ZFP91, ZFP91 zinc finger protein, atypical E3 ubiquitin ligase in Sus scrofa

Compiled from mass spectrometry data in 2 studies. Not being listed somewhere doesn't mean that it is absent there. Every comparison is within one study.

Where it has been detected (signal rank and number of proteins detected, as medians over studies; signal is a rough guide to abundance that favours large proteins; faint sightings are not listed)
- longissimus dorsi muscle — #3500 of 5100 (1 study)
- pancreas — #4100 of 6000 (1 study)

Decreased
- 6 months vs 0 months old, small-body Lijiang pigs [longissimus dorsi muscle of small-body Lijiang pigs]: 4.5× (n=3)